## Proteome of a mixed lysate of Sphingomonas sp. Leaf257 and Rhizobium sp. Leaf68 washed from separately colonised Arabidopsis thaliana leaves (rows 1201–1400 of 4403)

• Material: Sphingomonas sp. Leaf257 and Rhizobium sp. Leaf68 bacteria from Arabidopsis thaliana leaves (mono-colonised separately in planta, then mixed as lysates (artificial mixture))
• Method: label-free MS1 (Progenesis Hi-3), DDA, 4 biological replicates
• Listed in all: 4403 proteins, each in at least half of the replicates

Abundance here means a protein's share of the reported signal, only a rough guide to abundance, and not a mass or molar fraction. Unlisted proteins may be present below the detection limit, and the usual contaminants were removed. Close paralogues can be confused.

1736309.3.peg.2408 (Tryptophan synthase beta chain (EC 4.2.1.20)) from Sphingomonas sp. Leaf257: 110 ppm; 1736231.3.peg.2444 (Twin-arginine translocation protein TatA) from Rhizobium sp. Leaf68: 110 ppm; 1736309.3.peg.152 (Iron-sulfur cluster assembly ATPase protein SufC) from Sphingomonas sp. Leaf257: 110 ppm; 1736231.3.peg.283 (2-keto-3-deoxy-D-arabino-heptulosonate-7-phosphate synthase II (EC 2.5.1.54)) from Rhizobium sp. Leaf68: 110 ppm; 1736231.3.peg.3822 (GTP-binding protein Obg) from Rhizobium sp. Leaf68: 110 ppm; 1736309.3.peg.3208 (Uncharacterized protein YmdF) from Sphingomonas sp. Leaf257: 110 ppm; 1736231.3.peg.45 (Transcription-repair coupling factor) from Rhizobium sp. Leaf68: 110 ppm; 1736309.3.peg.1028 (Membrane alanine aminopeptidase N (EC 3.4.11.2)) from Sphingomonas sp. Leaf257: 110 ppm; 1736309.3.peg.3215 (2-polyprenyl-3-methyl-6-methoxy-1,4-benzoquinol hydroxylase, coq7 type) from Sphingomonas sp. Leaf257: 110 ppm; 1736231.3.peg.3320 (Urea carboxylase (EC 6.3.4.6) without Allophanate hydrolase 2 domains) from Rhizobium sp. Leaf68: 110 ppm; 1736231.3.peg.2121 (Replication-associated recombination protein RarA) from Rhizobium sp. Leaf68: 110 ppm; 1736231.3.peg.4411 (Aspartyl-tRNA synthetase (EC 6.1.1.12) @ Aspartyl-tRNA(Asn) synthetase (EC 6.1.1.23)) from Rhizobium sp. Leaf68: 110 ppm; 1736231.3.peg.866 (Phosphoglycolate phosphatase) from Rhizobium sp. Leaf68: 110 ppm; 1736309.3.peg.743 (hypothetical protein) from Sphingomonas sp. Leaf257: 110 ppm; 1736231.3.peg.927 (Immunoreactive 14 kDa protein BA14k) from Rhizobium sp. Leaf68: 110 ppm; 1736309.3.peg.3366 (Sulfate adenylyltransferase subunit 2 (EC 2.7.7.4)) from Sphingomonas sp. Leaf257: 110 ppm; 1736309.3.peg.3520 (Membrane alanine aminopeptidase N (EC 3.4.11.2)) from Sphingomonas sp. Leaf257: 110 ppm; 1736309.3.peg.367 (Predicted carboxypeptidase) from Sphingomonas sp. Leaf257: 110 ppm; 1736309.3.peg.3723 (Alpha-glucosidase (EC 3.2.1.20)) from Sphingomonas sp. Leaf257: 110 ppm; 1736231.3.peg.1755 (FIG00450507: hypothetical protein) from Rhizobium sp. Leaf68: 110 ppm; 1736309.3.peg.2955 (Efflux ABC transporter, ATP-binding protein) from Sphingomonas sp. Leaf257: 100 ppm; 1736231.3.peg.2402 (Tyrosyl-tRNA synthetase (EC 6.1.1.1)) from Rhizobium sp. Leaf68: 100 ppm; 1736231.3.peg.2038 (NADH dehydrogenase (EC 1.6.99.3)) from Rhizobium sp. Leaf68: 100 ppm; 1736309.3.peg.3661 (Indole-3-glycerol phosphate synthase (EC 4.1.1.48)) from Sphingomonas sp. Leaf257: 100 ppm; 1736309.3.peg.3923 (Uroporphyrinogen III decarboxylase (EC 4.1.1.37)) from Sphingomonas sp. Leaf257: 100 ppm; 1736309.3.peg.145 (Superoxide dismutase) from Sphingomonas sp. Leaf257: 100 ppm; 1736309.3.peg.3421 (RecA protein) from Sphingomonas sp. Leaf257: 100 ppm.
1736309.3.peg.3229 (hypothetical protein) from Sphingomonas sp. Leaf257: 100 ppm; 1736309.3.peg.2133 (DNA-binding protein HU-beta) from Sphingomonas sp. Leaf257: 100 ppm; 1736231.3.peg.1350 (Sarcosine oxidase alpha subunit (EC 1.5.3.1)) from Rhizobium sp. Leaf68: 100 ppm; 1736231.3.peg.3318 (UPF0317 protein YcsI) from Rhizobium sp. Leaf68: 100 ppm; 1736231.3.peg.3412 (Translation initiation factor 3) from Rhizobium sp. Leaf68: 100 ppm; 1736231.3.peg.864 (hypothetical protein) from Rhizobium sp. Leaf68: 100 ppm; 1736231.3.peg.3852 (ATP-dependent DNA helicase) from Rhizobium sp. Leaf68: 100 ppm; 1736231.3.peg.2314 (UDP-glucose 4-epimerase (EC 5.1.3.2)) from Rhizobium sp. Leaf68: 100 ppm; 1736309.3.peg.2878 (hypothetical protein) from Sphingomonas sp. Leaf257: 100 ppm; 1736309.3.peg.3681 (NADH-ubiquinone oxidoreductase chain M (EC 1.6.5.3)) from Sphingomonas sp. Leaf257: 100 ppm; 1736231.3.peg.3260 (Xylitol dehydrogenase (EC 1.1.1.9)) from Rhizobium sp. Leaf68: 100 ppm; 1736231.3.peg.3543 (Thiamin-phosphate pyrophosphorylase (EC 2.5.1.3)) from Rhizobium sp. Leaf68: 100 ppm; 1736309.3.peg.2764 (hypothetical protein) from Sphingomonas sp. Leaf257: 100 ppm; 1736231.3.peg.373 (Aspartyl-tRNA(Asn) amidotransferase subunit B (EC 6.3.5.6) @ Glutamyl-tRNA(Gln) amidotransferase subunit B (EC 6.3.5.7)) from Rhizobium sp. Leaf68: 100 ppm; 1736309.3.peg.2392 (Methionyl-tRNA synthetase (EC 6.1.1.10)) from Sphingomonas sp. Leaf257: 100 ppm; 1736231.3.peg.3618 (Efflux transport system, outer membrane factor (OMF) lipoprotein) from Rhizobium sp. Leaf68: 100 ppm; 1736231.3.peg.1470 (Homospermidine synthase (EC 2.5.1.44)) from Rhizobium sp. Leaf68: 100 ppm; 1736309.3.peg.3049 (Phosphoglucomutase (EC 5.4.2.2)) from Sphingomonas sp. Leaf257: 100 ppm; 1736231.3.peg.1508 (Fructose-bisphosphate aldolase class I (EC 4.1.2.13)) from Rhizobium sp. Leaf68: 100 ppm; 1736309.3.peg.3812 (hypothetical protein) from Sphingomonas sp. Leaf257: 100 ppm; 1736309.3.peg.2749 (Ferrichrome-iron receptor) from Sphingomonas sp. Leaf257: 100 ppm; 1736309.3.peg.1072 (hypothetical protein) from Sphingomonas sp. Leaf257: 100 ppm; 1736231.3.peg.3585 (FMNH2-dependent alkanesulfonate monooxygenase (EC 1.14.14.5)) from Rhizobium sp. Leaf68: 100 ppm; 1736231.3.peg.3614 (Putative phosphoribosylaminoimidazole-succinocarboxamide synthase 2 (SAICAR synthetase 2)) from Rhizobium sp. Leaf68: 100 ppm; 1736231.3.peg.70 (FIG003003: hypothetical protein) from Rhizobium sp. Leaf68: 100 ppm; 1736231.3.peg.1351 (Sarcosine oxidase gamma subunit (EC 1.5.3.1)) from Rhizobium sp. Leaf68: 100 ppm; 1736231.3.peg.3456 (16S ribosomal RNA m(5)C 967 methyltransferase) from Rhizobium sp. Leaf68: 100 ppm.
1736309.3.peg.3698 (Thiamin-phosphate pyrophosphorylase (EC 2.5.1.3)) from Sphingomonas sp. Leaf257: 100 ppm; 1736231.3.peg.4154 (hypothetical protein) from Rhizobium sp. Leaf68: 100 ppm; 1736231.3.peg.2335 (Ribitol transporter, substrate-binding protein) from Rhizobium sp. Leaf68: 100 ppm; 1736309.3.peg.3437 (TonB-dependent receptor) from Sphingomonas sp. Leaf257: 100 ppm; 1736309.3.peg.3450 (Murein endolytic transglycosylase MltG) from Sphingomonas sp. Leaf257: 99 ppm; 1736231.3.peg.3672 (Lipoprotein, VirB7-like) from Rhizobium sp. Leaf68: 99 ppm; 1736309.3.peg.3001 (hypothetical protein) from Sphingomonas sp. Leaf257: 99 ppm; 1736231.3.peg.1054 (glutamine synthetase family protein) from Rhizobium sp. Leaf68: 99 ppm; 1736309.3.peg.3155 (Gamma-glutamyltranspeptidase (EC 2.3.2.2) @ Glutathione hydrolase (EC 3.4.19.13)) from Sphingomonas sp. Leaf257: 99 ppm; 1736231.3.peg.688 (Oxidoreductase, short-chain dehydrogenase/reductase family) from Rhizobium sp. Leaf68: 99 ppm; 1736309.3.peg.3139 (hypothetical protein) from Sphingomonas sp. Leaf257: 99 ppm; 1736309.3.peg.413 (Aminopeptidase) from Sphingomonas sp. Leaf257: 99 ppm; 1736309.3.peg.842 (hypothetical protein) from Sphingomonas sp. Leaf257: 99 ppm; 1736231.3.peg.2060 (hypothetical protein) from Rhizobium sp. Leaf68: 99 ppm; 1736231.3.peg.514 (Threonine dehydratase biosynthetic (EC 4.3.1.19)) from Rhizobium sp. Leaf68: 98 ppm; 1736231.3.peg.3068 (Uracil phosphoribosyltransferase (EC 2.4.2.9)) from Rhizobium sp. Leaf68: 98 ppm; 1736231.3.peg.3118 (16S rRNA (guanine(1207)-N(2))-methyltransferase (EC 2.1.1.172)) from Rhizobium sp. Leaf68: 98 ppm; 1736309.3.peg.2433 (Dna binding response regulator PrrA (RegA)) from Sphingomonas sp. Leaf257: 98 ppm; 1736309.3.peg.3908 (Chromosome (plasmid) partitioning protein ParB) from Sphingomonas sp. Leaf257: 98 ppm; 1736309.3.peg.2624 (TonB-dependent receptor) from Sphingomonas sp. Leaf257: 98 ppm; 1736231.3.peg.2581 (Xylose isomerase-like TIM-barrel protein KPN_00539) from Rhizobium sp. Leaf68: 98 ppm; 1736309.3.peg.1448 (CobW GTPase involved in cobalt insertion for B12 biosynthesis) from Sphingomonas sp. Leaf257: 98 ppm; 1736231.3.peg.3922 (Acetyl-coenzyme A carboxyl transferase beta chain (EC 6.4.1.2)) from Rhizobium sp. Leaf68: 98 ppm; 1736231.3.peg.3036 (NifU-like domain protein) from Rhizobium sp. Leaf68: 98 ppm; 1736309.3.peg.701 (Signal peptide peptidase SppA (protease 4)) from Sphingomonas sp. Leaf257: 98 ppm; 1736231.3.peg.95 (Flagellar biosynthesis protein FliO / Domain of unknown function RL2641.C) from Rhizobium sp. Leaf68: 97 ppm; 1736231.3.peg.3366 (ABC transporter, substrate-binding protein (cluster 5, nickel/peptides/opines)) from Rhizobium sp. Leaf68: 97 ppm.
1736231.3.peg.1494 (thiamine-phosphate pyrophosphorylase, putative) from Rhizobium sp. Leaf68: 97 ppm; 1736231.3.peg.2046 (Uncharacterized mutarotase-like protein) from Rhizobium sp. Leaf68: 97 ppm; 1736231.3.peg.4528 (Sugar phosphate isomerases/epimerases) from Rhizobium sp. Leaf68: 97 ppm; 1736309.3.peg.2409 (Tryptophan synthase alpha chain (EC 4.2.1.20)) from Sphingomonas sp. Leaf257: 97 ppm; 1736231.3.peg.3836 (Acetyl-CoA acetyltransferase (EC 2.3.1.9)) from Rhizobium sp. Leaf68: 97 ppm; 1736231.3.peg.3436 (N-acyl homoserine lactone hydrolase) from Rhizobium sp. Leaf68: 97 ppm; 1736309.3.peg.3273 from Sphingomonas sp. Leaf257: 97 ppm; 1736231.3.peg.4164 (Maltodextrin ABC transporter, substrate-binding protein MdxE) from Rhizobium sp. Leaf68: 96 ppm; 1736309.3.peg.2601 (hypothetical protein) from Sphingomonas sp. Leaf257: 96 ppm; 1736309.3.peg.3244 (ABC transporter, permease protein (cluster 9, phospholipid)) from Sphingomonas sp. Leaf257: 96 ppm; 1736309.3.peg.1814 (hypothetical protein) from Sphingomonas sp. Leaf257: 96 ppm; 1736231.3.peg.2120 (Serine protease) from Rhizobium sp. Leaf68: 96 ppm; 1736309.3.peg.3941 (hypothetical protein) from Sphingomonas sp. Leaf257: 96 ppm; 1736309.3.peg.421 (hypothetical protein) from Sphingomonas sp. Leaf257: 96 ppm; 1736309.3.peg.2915 (hypothetical protein) from Sphingomonas sp. Leaf257: 96 ppm; 1736309.3.peg.318 (hypothetical protein) from Sphingomonas sp. Leaf257: 95 ppm; 1736231.3.peg.3020 (Ribokinase (EC 2.7.1.15)) from Rhizobium sp. Leaf68: 95 ppm; 1736309.3.peg.3967 (hypothetical protein) from Sphingomonas sp. Leaf257: 95 ppm; 1736231.3.peg.4397 (FIG00983982: hypothetical protein) from Rhizobium sp. Leaf68: 95 ppm; 1736309.3.peg.2356 (SSU rRNA (adenine(1518)-N(6)/adenine(1519)-N(6))-dimethyltransferase (EC 2.1.1.182)) from Sphingomonas sp. Leaf257: 95 ppm; 1736231.3.peg.3136 (DNA polymerase III subunits gamma and tau (EC 2.7.7.7)) from Rhizobium sp. Leaf68: 95 ppm; 1736309.3.peg.1951 (hypothetical protein) from Sphingomonas sp. Leaf257: 95 ppm; 1736309.3.peg.1457 (TonB-dependent receptor) from Sphingomonas sp. Leaf257: 95 ppm; 1736231.3.peg.3317 (Lactam utilization protein LamB) from Rhizobium sp. Leaf68: 95 ppm; 1736309.3.peg.2835 (Phosphomethylpyrimidine synthase ThiC (EC 4.1.99.17)) from Sphingomonas sp. Leaf257: 95 ppm; 1736231.3.peg.1960 (UDP-N-acetylmuramoyl-tripeptide--D-alanyl-D-alanine ligase (EC 6.3.2.10)) from Rhizobium sp. Leaf68: 94 ppm; 1736231.3.peg.3480 (Uncharacterized protein, similar to the N-terminal domain of Lon protease) from Rhizobium sp. Leaf68: 94 ppm.
1736309.3.peg.2975 (Aspartate aminotransferase (EC 2.6.1.1)) from Sphingomonas sp. Leaf257: 94 ppm; 1736231.3.peg.1272 (Methionine ABC transporter substrate-binding protein) from Rhizobium sp. Leaf68: 94 ppm; 1736231.3.peg.1965 (UDP-N-acetylmuramate--L-alanine ligase (EC 6.3.2.8)) from Rhizobium sp. Leaf68: 94 ppm; 1736231.3.peg.2545 (ABC transporter, substrate-binding protein (cluster 1, maltose/g3p/polyamine/iron)) from Rhizobium sp. Leaf68: 94 ppm; 1736309.3.peg.3060 (Polyphosphate kinase 2 (EC 2.7.4.1)) from Sphingomonas sp. Leaf257: 94 ppm; 1736231.3.peg.318 (DksA family protein PA5536 (no Zn-finger)) from Rhizobium sp. Leaf68: 93 ppm; 1736231.3.peg.4420 (Phosphoribosylformylglycinamidine cyclo-ligase (EC 6.3.3.1)) from Rhizobium sp. Leaf68: 93 ppm; 1736309.3.peg.2458 (Malate synthase G (EC 2.3.3.9)) from Sphingomonas sp. Leaf257: 93 ppm; 1736231.3.peg.2447 (beta-N-acetylglucosaminidase (EC 3.2.1.52)) from Rhizobium sp. Leaf68: 93 ppm; 1736309.3.peg.3357 (Deoxyribodipyrimidine photolyase (EC 4.1.99.3)) from Sphingomonas sp. Leaf257: 93 ppm; 1736309.3.peg.2556 (ABC transporter, fused permease protein) from Sphingomonas sp. Leaf257: 93 ppm; 1736231.3.peg.1139 (Carboxynorspermidine decarboxylase (EC 4.1.1.96)) from Rhizobium sp. Leaf68: 93 ppm; 1736231.3.peg.2214 (Dimethylglycine dehydrogenase (EC 1.5.99.2)) from Rhizobium sp. Leaf68: 93 ppm; 1736309.3.peg.695 (Glutathione S-transferase (EC 2.5.1.18)) from Sphingomonas sp. Leaf257: 93 ppm; 1736309.3.peg.2729 (Acetyl-CoA synthetase (EC 6.2.1.1)) from Sphingomonas sp. Leaf257: 93 ppm; 1736309.3.peg.689 (Phosphoenolpyruvate-protein phosphotransferase of PTS system (EC 2.7.3.9)) from Sphingomonas sp. Leaf257: 92 ppm; 1736231.3.peg.1759 (RNA binding S1 domain protein) from Rhizobium sp. Leaf68: 92 ppm; 1736231.3.peg.1633 (Urease alpha subunit (EC 3.5.1.5)) from Rhizobium sp. Leaf68: 92 ppm; 1736309.3.peg.2498 (hypothetical protein) from Sphingomonas sp. Leaf257: 92 ppm; 1736231.3.peg.1270 (Methionine ABC transporter ATP-binding protein) from Rhizobium sp. Leaf68: 92 ppm; 1736309.3.peg.375 (Histidinol dehydrogenase (EC 1.1.1.23)) from Sphingomonas sp. Leaf257: 92 ppm; 1736309.3.peg.3223 (Gamma-glutamyl phosphate reductase (EC 1.2.1.41)) from Sphingomonas sp. Leaf257: 92 ppm; 1736309.3.peg.722 (hypothetical protein) from Sphingomonas sp. Leaf257: 92 ppm; 1736231.3.peg.2496 (Glycine betaine/L-proline transport substrate-binding protein ProX (TC 3.A.1.12.1)) from Rhizobium sp. Leaf68: 92 ppm; 1736309.3.peg.2814 (Phytoene desaturase (lycopene-forming) (EC 1.3.99.31)) from Sphingomonas sp. Leaf257: 92 ppm; 1736231.3.peg.1451 (Glutamate synthase) from Rhizobium sp. Leaf68: 92 ppm; 1736309.3.peg.2406 (Orotidine 5'-phosphate decarboxylase (EC 4.1.1.23)) from Sphingomonas sp. Leaf257: 92 ppm.
1736231.3.peg.697 (Membrane alanine aminopeptidase N (EC 3.4.11.2)) from Rhizobium sp. Leaf68: 92 ppm; 1736309.3.peg.2848 (hypothetical protein) from Sphingomonas sp. Leaf257: 92 ppm; 1736231.3.peg.369 (FIG167255: hypothetical protein) from Rhizobium sp. Leaf68: 92 ppm; 1736309.3.peg.672 (hypothetical protein) from Sphingomonas sp. Leaf257: 91 ppm; 1736231.3.peg.3883 (ABC transporter, substrate-binding protein (cluster 2, ribose/xylose/arabinose/galactose)) from Rhizobium sp. Leaf68: 91 ppm; 1736231.3.peg.2087 (LSU ribosomal protein L16p (L10e)) from Rhizobium sp. Leaf68: 91 ppm; 1736231.3.peg.2144 (RecA protein) from Rhizobium sp. Leaf68: 91 ppm; 1736231.3.peg.1362 (Glycogen synthase, ADP-glucose transglucosylase (EC 2.4.1.21)) from Rhizobium sp. Leaf68: 91 ppm; 1736309.3.peg.1809 (Dihydroorotase (EC 3.5.2.3)) from Sphingomonas sp. Leaf257: 91 ppm; 1736309.3.peg.360 (DNA topoisomerase I (EC 5.99.1.2)) from Sphingomonas sp. Leaf257: 91 ppm; 1736309.3.peg.2457 (Carbonic anhydrase-like protein MJ0304) from Sphingomonas sp. Leaf257: 91 ppm; 1736309.3.peg.2790 (Sensory box histidine kinase) from Sphingomonas sp. Leaf257: 91 ppm; 1736309.3.peg.2546 (TonB-dependent receptor) from Sphingomonas sp. Leaf257: 91 ppm; 1736231.3.peg.3128 (Bacterial ribosome SSU maturation protein RimP) from Rhizobium sp. Leaf68: 90 ppm; 1736309.3.peg.474 (Excinuclease ABC subunit A) from Sphingomonas sp. Leaf257: 90 ppm; 1736309.3.peg.2537 (hypothetical protein) from Sphingomonas sp. Leaf257: 90 ppm; 1736231.3.peg.392 (Dihydroorotase (EC 3.5.2.3)) from Rhizobium sp. Leaf68: 90 ppm; 1736309.3.peg.3810 (3-demethylubiquinol 3-O-methyltransferase (EC 2.1.1.64) @ 2-polyprenyl-6-hydroxyphenyl methylase (EC 2.1.1.222)) from Sphingomonas sp. Leaf257: 90 ppm; 1736231.3.peg.3153 (Deoxyribose-phosphate aldolase (EC 4.1.2.4)) from Rhizobium sp. Leaf68: 90 ppm; 1736309.3.peg.3029 (hypothetical protein) from Sphingomonas sp. Leaf257: 90 ppm; 1736231.3.peg.1363 (Glucose-1-phosphate adenylyltransferase (EC 2.7.7.27)) from Rhizobium sp. Leaf68: 90 ppm; 1736309.3.peg.175 (hypothetical protein) from Sphingomonas sp. Leaf257: 89 ppm; 1736231.3.peg.1243 (2-keto-3-deoxy-L-fuconate dehydrogenase) from Rhizobium sp. Leaf68: 89 ppm; 1736231.3.peg.2320 (Glycerol-3-phosphate ABC transporter, substrate-binding protein UgpB) from Rhizobium sp. Leaf68: 89 ppm; 1736309.3.peg.1974 (DNA topoisomerase IB (poxvirus type) (EC 5.99.1.2)) from Sphingomonas sp. Leaf257: 89 ppm; 1736231.3.peg.3413 (LSU ribosomal protein L35p) from Rhizobium sp. Leaf68: 89 ppm; 1736231.3.peg.437 (ATP-dependent protease La (EC 3.4.21.53) Type I) from Rhizobium sp. Leaf68: 89 ppm.
1736231.3.peg.2441 (Seryl-tRNA synthetase (EC 6.1.1.11)) from Rhizobium sp. Leaf68: 89 ppm; 1736231.3.peg.159 (Aminomethyltransferase (glycine cleavage system T protein) (EC 2.1.2.10)) from Rhizobium sp. Leaf68: 89 ppm; 1736231.3.peg.2189 (Acyl-[acyl-carrier-protein]--UDP-N-acetylglucosamine O-acyltransferase (EC 2.3.1.129)) from Rhizobium sp. Leaf68: 89 ppm; 1736309.3.peg.3147 (Ribonucleotide reductase of class Ia (aerobic), alpha subunit (EC 1.17.4.1)) from Sphingomonas sp. Leaf257: 89 ppm; 1736309.3.peg.73 (hypothetical protein) from Sphingomonas sp. Leaf257: 89 ppm; 1736231.3.peg.266 (3-oxoacyl-[acyl-carrier-protein] synthase, KASII (EC 2.3.1.179)) from Rhizobium sp. Leaf68: 89 ppm; 1736231.3.peg.4436 (Lead, cadmium, zinc and mercury transporting ATPase (EC 3.6.3.3) (EC 3.6.3.5)) from Rhizobium sp. Leaf68: 89 ppm; 1736231.3.peg.4501 (hypothetical protein) from Rhizobium sp. Leaf68: 89 ppm; 1736231.3.peg.1522 (General stress protein) from Rhizobium sp. Leaf68: 88 ppm; 1736231.3.peg.4198 (Succinoglycan biosynthesis protein exoV) from Rhizobium sp. Leaf68: 88 ppm; 1736309.3.peg.2341 (Peptide deformylase (EC 3.5.1.88)) from Sphingomonas sp. Leaf257: 88 ppm; 1736231.3.peg.2014 (HflC protein) from Rhizobium sp. Leaf68: 88 ppm; 1736231.3.peg.314 (Protein translocase subunit SecD / Protein translocase subunit SecF) from Rhizobium sp. Leaf68: 88 ppm; 1736231.3.peg.81 (Arylesterase) from Rhizobium sp. Leaf68: 88 ppm; 1736231.3.peg.861 (Hydrolase) from Rhizobium sp. Leaf68: 88 ppm; 1736231.3.peg.3164 (Translation elongation factor LepA) from Rhizobium sp. Leaf68: 88 ppm; 1736231.3.peg.1933 (Thiamine pyrophosphate-requiring enzymes) from Rhizobium sp. Leaf68: 87 ppm; 1736309.3.peg.4245 (hypothetical protein) from Sphingomonas sp. Leaf257: 87 ppm; 1736231.3.peg.3407 (Hypothetical transmembrane iron-regulated protein) from Rhizobium sp. Leaf68: 87 ppm; 1736309.3.peg.1791 (hypothetical protein) from Sphingomonas sp. Leaf257: 87 ppm; 1736231.3.peg.3559 (MmgE/PrpD family protein) from Rhizobium sp. Leaf68: 87 ppm; 1736309.3.peg.3195 (ATP-dependent protease subunit HslV (EC 3.4.25.2)) from Sphingomonas sp. Leaf257: 87 ppm; 1736231.3.peg.1268 (Oxygen-insensitive NAD(P)H nitroreductase (EC 1.-.-.-) / Dihydropteridine reductase (EC 1.5.1.34)) from Rhizobium sp. Leaf68: 87 ppm; 1736309.3.peg.3135 (Homoserine dehydrogenase (EC 1.1.1.3)) from Sphingomonas sp. Leaf257: 87 ppm; 1736231.3.peg.106 (Lactoylglutathione lyase (EC 4.4.1.5)) from Rhizobium sp. Leaf68: 87 ppm; 1736309.3.peg.3050 (Glycogen synthase, ADP-glucose transglucosylase (EC 2.4.1.21)) from Sphingomonas sp. Leaf257: 87 ppm; 1736309.3.peg.3245 (ABC transporter, ATP-binding protein (cluster 9, phospholipid)) from Sphingomonas sp. Leaf257: 87 ppm.
1736309.3.peg.763 (33 kDa chaperonin HslO) from Sphingomonas sp. Leaf257: 87 ppm; 1736309.3.peg.1912 (Cytochrome c-type biogenesis protein DsbD, protein-disulfide reductase (EC 1.8.1.8)) from Sphingomonas sp. Leaf257: 86 ppm; 1736231.3.peg.1051 (hypothetical protein) from Rhizobium sp. Leaf68: 86 ppm; 1736231.3.peg.2354 (Peptidase) from Rhizobium sp. Leaf68: 86 ppm; 1736231.3.peg.3432 (Aminopeptidase S (Leu, Val, Phe, Tyr preference) (EC 3.4.11.24)) from Rhizobium sp. Leaf68: 86 ppm; 1736231.3.peg.3913 (DNA gyrase subunit B (EC 5.99.1.3)) from Rhizobium sp. Leaf68: 86 ppm; 1736309.3.peg.3019 (hypothetical protein) from Sphingomonas sp. Leaf257: 86 ppm; 1736309.3.peg.1715 (RNA polymerase sigma factor RpoH) from Sphingomonas sp. Leaf257: 86 ppm; 1736309.3.peg.203 (Hypothetical protein associated with Serine palmitoyltransferase) from Sphingomonas sp. Leaf257: 85 ppm; 1736231.3.peg.2331 (D-ribulokinase (EC 2.7.1.47)) from Rhizobium sp. Leaf68: 85 ppm; 1736231.3.peg.1145 (Chemotaxis protein methyltransferase CheR (EC 2.1.1.80)) from Rhizobium sp. Leaf68: 85 ppm.